Primary metabolites in human EDTA plasma from a general-population depression study

EDTA plasma came from adults in a general-population cohort. Some had depressive symptoms on the Beck Depression Inventory and the others served as age- and sex-matched controls. Samples were pooled across both groups here. Small polar metabolites were measured by untargeted gas chromatography–time-of-flight mass spectrometry after chemical derivatization, a method that captures sugars, amino acids, organic acids and free fatty acids but not intact complex lipids.

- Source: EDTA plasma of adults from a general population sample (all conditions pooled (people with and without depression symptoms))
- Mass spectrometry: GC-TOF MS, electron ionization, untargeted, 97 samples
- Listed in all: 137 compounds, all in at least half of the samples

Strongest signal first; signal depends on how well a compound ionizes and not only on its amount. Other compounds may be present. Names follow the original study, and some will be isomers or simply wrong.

Rank	Metabolite
1	Glucose
2	Urea
3	Stearic acid
4	Alanine
5	Lactic acid
6	Valine
7	Pyroglutamic acid
8	Leucine
9	Phosphate
10	Proline
11	Isoleucine
12	Lysine
13	Palmitic acid
14	Oxalic acid
15	1,5-Anhydroglucitol
16	Tryptophan
17	Glutamine
18	Tyrosine
19	Glycine
20	Serine
21	Citric acid
22	Uric acid
23	Glycerol
24	Threonine
25	Cholesterol
26	Ornithine
27	2-Hydroxybutyric acid
28	Mannose
29	Phenylalanine
30	Myristic acid
31	3-Hydroxybutyric acid
32	N-Methylalanine
33	Oleic acid
34	Elaidic acid
35	myo-Inositol
36	Histidine
37	Palmitoleic acid
38	Pelargonic acid
39	Ethanolamine
40	alpha-Tocopherol
41	Fructose
42	trans-4-Hydroxyproline
43	2-Ketoisocaproic acid
44	Glutamic acid
45	Lauric acid
46	Cystine
47	Threonic acid
48	Benzoic acid
49	Linoleic acid
50	Heptadecanoic acid
51	Parabanic acid
52	Glyceric acid
53	Aminomalonic acid
54	N-Acetylornithine
55	Nicotinic acid
56	Methionine
57	Methionine sulfoxide
58	Pyrophosphate
59	Arachidonic acid
60	2-Deoxytetronic acid
61	Creatinine
62	Asparagine
63	Pseudouridine
64	Mannitol
65	Erythritol
66	Lyxitol
67	Glycolic acid
68	2,4-Diaminobutyric acid
69	2-Hydroxyvaleric acid
70	Caprylic acid
71	Hypoxanthine
72	Hexuronic acid
73	Aspartic acid
74	Indole-3-acetic acid
75	Sorbitol
76	Hippuric acid
77	Taurine
78	Fucose
79	Pyruvic acid
80	Indole-3-lactic acid
81	Behenic acid
82	Isoheptadecanoic acid
83	Isothreonic acid
84	Cysteine
85	Lactamide
86	Succinic acid
87	Isocitric acid
88	Glycerol 3-galactoside
89	Hexitol
90	MG 18:1
91	Quinic acid
92	N-Acetylglutamic acid
93	2,3-Butanediol
94	Citrulline
95	Capric acid
96	3-Aminoisobutyric acid
97	Squalene
98	Glycerol 3-phosphate
99	Gamma-tocopherol
100	MG 16:0
101	Threitol
102	Shikimic acid
103	Ribitol
104	Malic acid
105	Xylitol
106	beta-Alanine
107	Phenylethylamine
108	MG 18:0
109	Pipecolic acid
110	Maltose
111	Ribonic acid
112	beta-Sitosterol
113	Fumaric acid
114	N-Acetylglycine
115	Uridine
116	2,3-Dihydroxypyridine
117	Dodecanol
118	Cysteinylglycine
119	Ribose
120	Levoglucosan
121	Aconitic acid
122	AMP
123	Nicotinamide
124	Octadecanol
125	Lactulose
126	Sucrose
127	Xylulose
128	2-Oxoglutaric acid
129	Gluconic acid
130	2,3-Dihydroxybutanoic acid
131	Phosphoethanolamine
132	2-Hydroxyglutaric acid
133	3-Phosphoglyceric acid
134	Azelaic acid
135	Xylose
136	Piperidone
137	Glutaric acid

Glucose, urea, lactate and the abundant amino acids alanine, valine and leucine lead the list, as expected for circulating plasma. Compounds partly derived from gut microbes, such as hippuric acid and indole-3-acetic acid, are also detected. Detector response varies between compounds after derivatization, and free fatty acids such as stearic acid can partly come from labware, so comparisons across different metabolites are only approximate.